## Saccharomyces cerevisiae RDL1, Thiosulfate:glutathione sulfurtransferase

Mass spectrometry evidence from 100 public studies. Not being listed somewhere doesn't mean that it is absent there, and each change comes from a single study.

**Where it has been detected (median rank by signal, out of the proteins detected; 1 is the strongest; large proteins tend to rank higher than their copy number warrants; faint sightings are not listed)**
  colonies — #52 of 2500 (1 study)
  meiotic cells — #230 of 2600 (1 study)
  cultured cells — #440 of 2800 (87 studies, middle half 320 to 740)
  yeast bread (Triticum aestivum with Saccharomyces cerevisiae) — #540 of 1400 (1 study)

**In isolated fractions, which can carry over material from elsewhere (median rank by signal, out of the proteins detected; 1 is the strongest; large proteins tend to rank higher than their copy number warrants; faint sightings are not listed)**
  cultured cells, mitochondria — #280 of 2800 (5 studies, 190 to 650)
  cultured cells, 1,000 g pellet — #540 of 3900 (1 study)
  cultured cells, 3,000 g pellet — #620 of 3900 (1 study)
  cultured cells, soluble fraction — #540 of 2700 (2 studies, 430 to 660)
  cultured cells, 6,000 g pellet — #860 of 4000 (1 study)
  cultured cells, cytosol — #730 of 2600 (1 study)
  cultured cells, 12,000 g pellet — #930 of 3600 (1 study)

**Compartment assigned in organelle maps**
  mitochondrion — yeast cells

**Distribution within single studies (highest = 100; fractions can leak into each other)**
  fractions of cultured cells: ER membranes, Rtn1 immunoisolation 100, carbonate-washed membranes 26, crude membranes 22, whole 21
  fractions of cultured cells: 30 kDa filter retentate 100, 50 kDa filter retentate 53, 100 kDa filter retentate 43
  fractions of cultured cells: 1,000 g pellet 100, 3,000 g pellet 87, 6,000 g pellet 51, cytosol 40, down to 78,000 g pellet 1

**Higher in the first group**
  tunicamycin (4 h) vs untreated — wild-type Saccharomyces cerevisiae cells grown in SCD medium — 2.6x (n=4)
  tunicamycin (4 h) vs untreated, in rpn4 deletion cells — wild-type Saccharomyces cerevisiae cells grown in SCD medium — 1.8x (n=4)
  nitrogen limitation (C/N 50) vs carbon limitation — Saccharomyces cerevisiae chemostat cultures at dilution rate 0.2 per hour — 1.9x (n=2)
  ups1Δ vs wild type — Saccharomyces cerevisiae cells grown in synthetic complete glucose medium — 2x (n=4)
  desiccated and rehydrated soluble fraction vs total lysate — clarified lysate of Saccharomyces cerevisiae BY4742 cells from log-phase culture — 1.6x (n=3)
  8 mM DTT (2 h) vs untreated — whole-cell homogenate of Saccharomyces cerevisiae (strain SSY122) cells grown in SCD medium — 2x (n=3)
  2 ug/ml tunicamycin (3 h) vs untreated — whole-cell homogenate of Saccharomyces cerevisiae (strain SSY122) cells grown in SCD medium — 2.2x (n=3)
  ethanol vs glucose as carbon source, wild type — Saccharomyces cerevisiae cells — 1.8x (n=4)
  prior heat shock vs no heat shock, 1 h glucose starvation — haploid Saccharomyces cerevisiae cells grown in SCD medium — 1.8x (n=4)

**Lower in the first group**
  12 °C vs 30 °C — Saccharomyces cerevisiae bioethanol strain Ethanol Red grown in anaerobic glucose-limited chemostats — 6.9x (n=3)
  42 °C for 60 min vs 25 °C, Hsf1-depleted Msn2/4-deleted cells — Saccharomyces cerevisiae cells — 1.8x (n=3)
  Hsf1 depletion with Msn2/Msn4 deletion vs wild type, at 37 °C for 60 min — Saccharomyces cerevisiae cells — 2.4x (n=3)
  42 °C for 30 min vs 25 °C, Hsf1-depleted Msn2/4-deleted cells — Saccharomyces cerevisiae anchor-away strain cells — 1.6x (n=3)
  2 h recovery vs YPE growth, wild type — Saccharomyces cerevisiae cells — 2.1x (n=3)

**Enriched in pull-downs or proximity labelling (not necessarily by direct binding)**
  HA-PUB1 mutant N pull-down vs background control pull-down — anti-HA pull-downs from Saccharomyces cerevisiae cell lysates — 3.1x (n=5)
  intermembrane space APEX vs no APEX, wild type — streptavidin pull-downs of biotinylated proteins from isolated mitochondria of Saccharomyces cerevisiae — quantified only in WT IMS-APEX (n=4)

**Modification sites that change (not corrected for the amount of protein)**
  S26 phosphorylation (Q12305): starvation vs exponential growth — Saccharomyces cerevisiae BY4741 cells — 9.6x higher (n=2)